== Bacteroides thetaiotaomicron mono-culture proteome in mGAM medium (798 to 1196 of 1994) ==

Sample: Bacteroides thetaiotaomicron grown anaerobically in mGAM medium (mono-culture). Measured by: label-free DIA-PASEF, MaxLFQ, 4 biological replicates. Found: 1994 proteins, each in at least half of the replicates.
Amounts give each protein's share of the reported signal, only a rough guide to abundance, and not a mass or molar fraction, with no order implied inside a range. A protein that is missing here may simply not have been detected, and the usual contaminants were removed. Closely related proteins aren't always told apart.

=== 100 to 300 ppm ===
Arginine repressor (argR); 3-phosphoshikimate 1-carboxyvinyltransferase (aroA); Shikimate kinase (aroK); Aspartate--ammonia ligase (asnA); ATP synthase subunit b (atpF); RiboL-PSP-HEPN domain-containing protein (BT_0083); DUF3037 domain-containing protein (BT_0134); HipA-like kinase domain-containing protein (BT_0135); Hemolysin (BT_0148); Peptidase (BT_0149); Methionine synthase (BT_0180); Thiol:disulfide interchange protein dsbD (BT_0186); ATP-dependent exonuclease sbcC (BT_0245); 5-methyltetrahydrofolate--homocysteine methyltransferase or methionine synthase (BT_0249); Dolichol-phosphate mannosyltransferase (BT_0251); Dihydrolipoyl dehydrogenase (BT_0309); Cytidine/deoxycytidylate deaminase (BT_0321); 4Fe-4S ferredoxin, iron-sulfur binding protein (BT_0333); AAA-ATPase-like domain-containing protein (BT_0374); Putative carbohydrate metabolism domain-containing protein (BT_0417); Altronate hydrolase (BT_0486); TonB-dependent outer membrane receptor (BT_0504); Anthranilate synthase component 1 (BT_0532); Na+/sulphate transporter (BT_0539); Thioredoxin (BT_0549); Amidophosphoribosyltransferase (BT_0555); Acylhydrolase (BT_0569); Phenylacetate-coenzyme A ligase (BT_0571); LysM-repeat protein (BT_0577).
UvrABC system protein A (BT_0578); DUF3078 domain-containing protein (BT_0591); UDP-glucose 6-dehydrogenase (BT_0599); Polysaccharide pyruvyl transferase domain-containing protein (BT_0603); Lipopolysaccharide biosynthesis protein, putative glycosyltransferase (BT_0610); Replicative DNA helicase (BT_0625); Pseudouridine synthase (BT_0642); Thiamine phosphate pyrophosphorylase (BT_0647); RHS repeat protein (BT_0656); DNA 3'-5' helicase (BT_0657); Cation efflux system protein czcB (BT_0679); Cation efflux system protein czcA (BT_0680); ABC transporter, ATP-binding protein (BT_0694); GTP pyrophosphokinase (BT_0700); Chloramphenicol acetyltransferase (CAT-III) (BT_0702); ATP synthase epsilon chain (BT_0712); Phosphatidylinositol-4-phosphate 5-kinase (BT_0747); Probable two-component system response regulator (BT_0750); Conserved protein with a conserved patatin-like phospholipase domain (BT_0774); Polyphosphate kinase 2-like protein (BT_0778); Carbon-nitrogen hydrolase (BT_0804); Lipoprotein (BT_0809); tRNA/rRNA methyltransferase (BT_0811); DUF6965 domain-containing protein (BT_0819); Metallo-beta-lactamase superfamily hydrolase (BT_0822); UDP-glucose 6-dehydrogenase (BT_0829); ATP-dependent RNA helicase (BT_0831); Methyltransferase (BT_0853); ABC transporter ATP-binding protein (BT_0860).
BatE, TRP domain containing protein (BT_0903); Integration host factor IHF alpha subunit (BT_0911); D-ribitol-5-phosphate phosphatase (BT_0970); Xylanase (BT_1008); Oxidoreductase (BT_1015); Alpha-1,2-mannosidase family protein (BT_1032); SusC homolog (BT_1042); SusD homolog (BT_1043); Secreted endoglycosidase, GH family 18 (BT_1044); Concanavalin A-like lectin/glucanase (BT_1045); Anti-sigma factor (BT_1052); DNA 3'-5' helicase (BT_1054); histidine kinase (BT_1058); UDP-glucuronate decarboxylase (BT_1059); Outer membrane protein beta-barrel domain-containing protein (BT_1074); DUF4923 domain-containing protein (BT_1084); Aldo/keto reductase (BT_1115); NADH dehydrogenase/NAD(P)H nitroreductase (BT_1148); DUF1015 domain-containing protein (BT_1151); LemA protein (BT_1198); Carboxypeptidase-like regulatory domain-containing protein (BT_1204); Replication-associated recombination protein A (BT_1205); Cyclic nucleotide-binding domain-containing protein (BT_1234); AraC-type transcription regulator (BT_1235); Leucine-rich repeat domain-containing protein (BT_1240); V-type ATP synthase subunit I (BT_1296); Dipeptidyl-peptidase VI (BT_1314); Alkaline phosphatase (BT_1327); Dihydrofolate synthase/folylpolyglutamate synthase (BT_1335).
Translation initiation inhibitor (BT_1336); dTDP-4-dehydrorhamnose 3,5-epimerase (BT_1338); UDP-glucuronic acid epimerase (BT_1342); Capsule biosynthesis protein capA (BT_1346); CDP-abequose synthase (BT_1348); DNA repair protein RecN (BT_1361); DNA Pol III Epsilon Chain (BT_1363); Hydrolase, metal-dependent (BT_1367); ATP-binding protein involved in cell division (BT_1376); Protease (BT_1382); 4-carboxymuconolactone decarboxylase (BT_1393); DUF4625 domain-containing protein (BT_1419); ABM domain-containing protein (BT_1428); SusC homolog (BT_1440); 8-amino-7-oxononanoate synthase (BT_1443); Biotin carboxyl carrier protein (BT_1448); Biotin carboxylase (BT_1449); Propionyl-CoA carboxylase beta chain (BT_1450); Aspartate aminotransferase (BT_1476); DUF3805 domain-containing protein (BT_1480); AAA-ATPase-like domain-containing protein (BT_1484); Divergent 4Fe-4S mono-cluster domain-containing protein (BT_1494); Phosphatidylinositol phosphate synthase (BT_1523); ABC transporter ATP-binding protein (BT_1535); ABC transporter permease (BT_1536); SusC homolog (BT_1552); DUF4783 domain-containing protein (BT_1561); Metal dependent hydrolase (BT_1578); Methyltransferase (BT_1582).
AAA-ATPase-like domain-containing protein (BT_1642); DUF4286 family protein (BT_1665); NADH dehydrogenase/NAD(P)H nitroreductase (BT_1680); BioF2-like acetyltransferase domain-containing protein (BT_1684); Periplasmic linker protein, putative multidrug resistance protein (BT_1693); Transporter, AcrB/D/F family (BT_1694); AAA-ATPase-like domain-containing protein (BT_1700); Transmembrane sensor (BT_1727); dTDP-4-dehydrorhamnose reductase (BT_1730); Secreted protein (BT_1737); AAA domain-containing protein (BT_1746); DUF4925 domain-containing protein (BT_1798); Vitamin B12 receptor (BT_1799); Sulfatase N-terminal domain-containing protein (BT_1813); Low-specificity L-threonine aldolase (BT_1815); Pyruvate dehydrogenase (BT_1820); Conserved protein, with a weak D-galactarate dehydratase/altronate hydrolase domain (BT_1828); Hydrogenase (BT_1834); Alanyl dipeptidyl peptidase (BT_1838); DNA alkylation repair protein (BT_1845); TPR-repeat-containing protein (BT_1851); DUF3829 domain-containing protein (BT_1908); Cell surface protein (BT_1956); Catalase (BT_1971); Phosphoenolpyruvate synthase/pyruvate phosphate dikinase (BT_1972); Metallopeptidase family M24, putative Xaa-Pro dipeptidase (BT_1974); Lipoprotein (BT_1976a); Zinc metalloprotease (BT_2001); Gcp-like domain-containing protein (BT_2007).
Glucose-1-phosphate thymidylyltransferase (BT_2017); Phosphoesterase (BT_2018); Rpn family recombination-promoting nuclease/putative transposase (BT_2030); SusC homolog (BT_2032); Probable ATP-binding protein YbiT (BT_2035); Hydrolase, putative (BT_2056); Isoprenyl synthetase (BT_2058); Acyl-ACP thioesterase (BT_2075); Acetolactate synthase small subunit (BT_2076); Putative carbohydrate metabolism domain-containing protein (BT_2081); Choloylglycine hydrolase (BT_2086); DNA topoisomerase (BT_2089); Transporter, AcrB/D/F family (BT_2118); Transmembrane protein, possibly involved in transport (BT_2119); Glycerol-3-phosphate dehydrogenase (BT_2123); Beta-phosphoglucomutase (BT_2127); Mce/MlaD domain-containing protein (BT_2142); 4-alpha-glucanotransferase (BT_2146); Glycoside transferase family 4 (BT_2148); Acetyltransferase (BT_2152); Fe-S oxidoreductase (BT_2153); Long-chain-fatty-acid--CoA ligase (BT_2154); MarR family transcriptional regulator (BT_2164); histidine kinase (BT_2166); Aminopeptidase (BT_2189); Magnesium chelatase, subunit I, putative ATPase (BT_2212); Membrane fusion protein (BT_2251); Lipoprotein (BT_2259); SusD homolog (BT_2269).
Uncharacterized protein (BT_2274); DGQHR domain-containing protein (BT_2354); Transcriptional regulator (BT_2360); SusD homolog (BT_2365); 23S rRNA (Adenine(2030)-N(6))-methyltransferase RlmJ (BT_2385); NAD-utilizing dehydrogenase (BT_2407); Collagenase (BT_2412); Outer membrane protein beta-barrel domain-containing protein (BT_2438); beta-N-acetylhexosaminidase (BT_2439); 5'-nucleotidase (BT_2440); Iron-regulated protein A (BT_2479); RNA polymerase sigma-54 (BT_2521); Na+-dependent phosphate transporter (BT_2528); Haloacid dehalogenase-like hydrolase (BT_2542); Leucine aminopeptidase (BT_2548); Carboxypeptidase (BT_2549); Phosphate butyryltransferase (BT_2551); AAA-ATPase-like domain-containing protein (BT_2553); DNA-binding protein (BT_2554); AhpC/TSA family protein (BT_2564); DUF2971 domain-containing protein (BT_2579); Alpha-1,2-mannosidase (BT_2629); Alpha-galactosidase (BT_2662); Tetratricopeptide repeat family protein (BT_2663); MotA/TolQ/ExbB proton channel (BT_2668); Uncharacterized protein (BT_2685); DUF3467 domain-containing protein (BT_2732); 3-deoxy-D-manno-octulosonic acid transferase (BT_2747); Transmembrane protein (BT_2753).
Long-chain-fatty-acid--CoA ligase (BT_2782); PfkB family carbohydrate kinase (BT_2799); Metallophosphoesterase (BT_2810); Alkyl hydroperoxide reductase subunit F (BT_2811); Peptidyl-dipeptidase (BT_2834); Possible thiol-disulfide oxidoreductase (BT_2845); Uncharacterized protein (BT_2899); Thioesterase family-like protein (BT_3071); Collagenase (BT_3072); tRNA-dihydrouridine synthase (BT_3073); tRNA/rRNA methyltransferase (BT_3165); C4-dicarboxylic acid transporter DauA (BT_3181); Dihydrolipoyl dehydrogenase (BT_3186); Uncharacterized protein (BT_3215); DUF4302 domain-containing protein (BT_3236); SusD homolog (BT_3241); Polysaccharide deacetylase (BT_3246); Serine acetyltransferase (BT_3256); Octaprenyl-diphosphate synthase (BT_3261); DEAD-box ATP-dependent RNA helicase RhpA (BT_3303); Sugar isomerase (BT_3306); DUF4348 domain-containing protein (BT_3323); UDP-N-acetylglucosamine acetyltransferase (BT_3336); DUF3108 domain-containing protein (BT_3342); Phenylacetic acid degradation protein (BT_3343); Auxin-regulated protein (BT_3355); Tyrosine protein kinase, active site (BT_3364); Carbamoyl-phosphate-synthetase (BT_3374); Aspartate aminotransferase (BT_3375).
DUF5722 domain-containing protein (BT_3382); ABC transporter, ATP-binding protein (BT_3386); Uncharacterized protein (BT_3442); ATPase (BT_3490); TonB-dependent receptor (BT_3560); Ribokinase (BT_3576); Glycoside transferase family 2 (BT_3622); Outer membrane protein (BT_3725); Riboflavin biosynthesis protein RibD (BT_3728); N-acetyltransferase domain-containing protein (BT_3761); Lactaldehyde reductase (BT_3767); Alpha-mannosidase (BT_3774); Glycosidase, PH117-related (BT_3780); Glycoside hydrolase family 125 protein (BT_3781); SusC homolog (BT_3788); SusD homolog (BT_3789); Concanavalin A-like lectin/glucanase (BT_3791); Translocation and assembly module TamB C-terminal domain-containing protein (BT_3806); Outer membrane protein (BT_3807); Cell shape-determining protein MreC (BT_3814); PSP1 C-terminal domain-containing protein (BT_3819); DNA polymerase III, delta subunit (BT_3820); ABC transporter ATP-binding protein (BT_3839); Organic solvent tolerance-like N-terminal domain-containing protein (BT_3849); Transmembrane protein (BT_3853); 2-hydroxyhepta-2,4-diene-1,7-dioate isomerase (BT_3883); Subtilisin-like serine protease (BT_3889); Biopolymer transport protein (BT_3919); TonB exported protein (BT_3921).
Nucleotide modification associated domain-containing protein (BT_3927); Chorismate mutase/prephenate dehydratase (TyrA) (BT_3933); Thioesterase superfamily protein (BT_3942); L-threonylcarbamoyladenylate synthase (BT_3943); SusC homolog (BT_3958); Alpha-1,2-mannosidase-like protein (BT_3960); DUF4302 domain-containing protein (BT_3961); Glycoside hydrolase family 92 (BT_3963); Alpha-1,2-mannosidase (BT_3965); NTP pyrophosphohydrolase (BT_3972); AraC-family regulatory protein (BT_3974); 3-dehydroquinate synthase (BT_3975); Methyltransferase (BT_3979); SusC homolog (BT_3983); Glycoside hydrolase Family 18, chitinase_18 (BT_3985); Endo-beta-N-acetylglucosaminidase F1 (BT_3987); Peptidoglycan bound protein (BT_3988); GTP pyrophosphokinase (BT_3998); ParB/Sulfiredoxin domain-containing protein (BT_4010); HYDIN/VesB/CFA65-like Ig-like domain-containing protein (BT_4048); ArgK protein with ATPase and kinase domains (BT_4049); ABC transporter ATP-binding protein (BT_4052); Sialic acid-specific 9-O-acetylesterase (BT_4091); Trk system potassium uptake protein TrkA (BT_4098); Cell wall-active antibiotics response LiaF-like C-terminal domain-containing protein (BT_4117); histidine kinase (BT_4178); phosphoglycolate phosphatase (BT_4184); S-adenosylmethionine-dependent methytransferase (BT_4190); Dipeptidyl peptidase IV (BT_4193).
Shikimate 5-dehydrogenase (BT_4215); DUF3256 family protein (BT_4239); Peptidyl-dipeptidase (BT_4262); Transcription regulator, CRP family (BT_4300); DUF4836 family protein (BT_4327); Ribosomal RNA small subunit methyltransferase E (BT_4328); Methyltransferase (BT_4331); FtsK/SpoIIIE family protein (BT_4334); CRP family transcriptional regulator with cAMP-binding domain (BT_4338); Glutamine synthetase (BT_4339); Tetratricopeptide repeat protein (BT_4361); Alkaline phosphatase (BT_4363); Uncharacterized protein (BT_4364); Outer membrane protein (BT_4367); Hemolysin (BT_4370); Transcriptional regulator (BT_4375); Heparinase II/III-like C-terminal domain-containing protein (BT_4410); Uncharacterized protein (BT_4419); Uracil-DNA glycosylase family protein (BT_4469); Membrane-bound lytic murein transglycosylase (BT_4487); Sugar nucleotide epimerase (BT_4493); Fimbrillin family protein (BT_4500); Acetyltransferase (BT_4506); DUF262 domain-containing protein (BT_4516); ATP-dependent DNA helicase recG (BT_4530); ABC-three component systems C-terminal domain-containing protein (BT_4531); Type I restriction enzyme endonuclease subunit (BT_4535); site-specific DNA-methyltransferase (adenine-specific) (BT_4538); Type I restriction enzyme MjaXP specificity protein (BT_4540).
Uncharacterized protein (BT_4557); RNA-binding S4 domain-containing protein (BT_4587); L-selectin (BT_4598); HTH domain-containing protein (BT_4630); RNA polymerase sigma factor (BT_4647); Outer membrane efflux protein (BT_4695); DUF488 family protein (BT_4698); Pyruvate formate-lyase-activating enzyme (BT_4737); Uncharacterized protein (BT_4756); Uncharacterized protein (BT_p548201); DNA-binding protein (BT_p548233); Fido domain-containing protein (BT_p548235); NAD-dependent protein deacylase (cobB); PF03932 family protein CutC (cutC); D-aminoacyl-tRNA deacylase (dtd); 1-deoxy-D-xylulose 5-phosphate reductoisomerase (dxr); 1-deoxy-D-xylulose-5-phosphate synthase (dxs); Beta-ketoacyl-[acyl-carrier-protein] synthase III 1 (fabH1); Fructose-1,6-bisphosphatase class 3 (fbp); Formate--tetrahydrofolate ligase (fhs); GTP cyclohydrolase 1 (folE); Aminomethyltransferase (gcvT); Guanylate kinase (gmk); Hydroxylamine reductase (hcp); Histidine biosynthesis bifunctional protein HisB (hisB); Imidazole glycerol phosphate synthase subunit HisF (hisF); Imidazole glycerol phosphate synthase subunit HisH (hisH); Type I restriction enzyme BthVORF4518P methylase subunit (hsdM); 2-C-methyl-D-erythritol 2,4-cyclodiphosphate synthase (ispF).
4-hydroxy-3-methylbut-2-enyl diphosphate reductase (ispH); DNA ligase (ligA); Lipoyl synthase (lipA); 2-succinyl-5-enolpyruvyl-6-hydroxy-3-cyclohexene-1-carboxylate synthase (menD); tRNA-2-methylthio-N(6)-dimethylallyladenosine synthase (miaB); tRNA modification GTPase MnmE (mnmE); tRNA uridine 5-carboxymethylaminomethyl modification enzyme MnmG (mnmG); UDP-N-acetylglucosamine 1-carboxyvinyltransferase (murA); UDP-N-acetylenolpyruvoylglucosamine reductase (murB); UDP-N-acetylglucosamine--N-acetylmuramyl-(pentapeptide) pyrophosphoryl-undecaprenol N-acetylglucosamine transferase (murG); Glutamate racemase (murI); N-acetylmuramic acid 6-phosphate etherase (murQ); Probable endonuclease 4 (nfo); Bifunctional NAD(P)H-hydrate repair enzyme (nnrD); Erythronate-4-phosphate dehydrogenase (pdxB); DNA polymerase I (polA); Polyphosphate kinase (ppk); Peptide chain release factor 1 (prfA); Gamma-glutamyl phosphate reductase (proA); Glutamate 5-kinase (proB); Pyrroline-5-carboxylate reductase (proC); NADPH-dependent 7-cyano-7-deazaguanine reductase (queF); DNA repair protein RadA (radA); Regulatory protein RecX (recX); 6,7-dimethyl-8-ribityllumazine synthase (ribH); Ion-translocating oxidoreductase complex subunit G (rnfG); Ribosomal silencing factor RsfS (rsfS); Ribosomal RNA small subunit methyltransferase H (rsmH); Holliday junction branch migration complex subunit RuvB (ruvB).
Succinate--CoA ligase [ADP-forming] subunit beta (sucC); Alpha-amylase SusG (susG); Thymidylate synthase (thyA); tRNA (guanine-N(7)-)-methyltransferase (trmB); tRNA (guanine-N(1)-)-methyltransferase (trmD); Tryptophan synthase beta chain (trpB); Indole-3-glycerol phosphate synthase (trpC); Anthranilate phosphoribosyltransferase (trpD); tRNA N6-adenosine threonylcarbamoyltransferase (tsaD); Uridine kinase (udk); Isoprenyl transferase (uppS); Membrane protein insertase YidC (yidC).

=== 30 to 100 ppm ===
Polysaccharide deacetylase (BT_0242); Anthranilate synthase component II (BT_0531); Xylulose kinase (Xylulokinase) (BT_0792); tRNA nucleotidyltransferase (BT_1975); Transcriptional regulator (BT_2049); SbsA Ig-like domain-containing protein (BT_3341); dihydropteroate synthase (BT_3646); beta-galactosidase (BT_4241); DUF262 domain-containing protein (BT_4537); Redox-sensing transcriptional repressor Rex (rex).